== Rattus norvegicus Leng8 Leukocyte receptor cluster member 8 [A0A0G2K0W4] ==

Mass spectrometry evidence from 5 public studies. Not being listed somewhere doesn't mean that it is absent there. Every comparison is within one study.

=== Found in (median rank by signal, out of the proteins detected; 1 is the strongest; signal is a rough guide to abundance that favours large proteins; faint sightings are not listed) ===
heart primordium | #3100 of 7200 (1 study)
INS-1E cells | #3900 of 10000 (1 study)
R28 cells | #2700 of 4200 (1 study)
primitive heart tube | #3600 of 7100 (1 study)
neurointermediate lobe of pituitary | #4500 of 7300 (2 studies, 4400 to 4500)

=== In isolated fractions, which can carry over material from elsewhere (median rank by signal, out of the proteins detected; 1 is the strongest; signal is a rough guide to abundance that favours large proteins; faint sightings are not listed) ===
INS-1E cells, nucleus | #1500 of 9300 (1 study)
INS-1E cells, membranes | #2100 of 9300 (1 study)

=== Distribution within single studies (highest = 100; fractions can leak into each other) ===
fractions of INS-1E cells: nucleus 100, membranes 50, whole 21, cytoplasm 2

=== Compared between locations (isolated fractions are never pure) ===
cytoplasm vs total lysate — Rattus norvegicus INS-1E cells — 14x lower (n=3)
membrane fraction vs total lysate — Rattus norvegicus INS-1E cells — 2x higher (n=3)
nucleus vs total lysate — Rattus norvegicus INS-1E cells — 4.5x higher (n=3)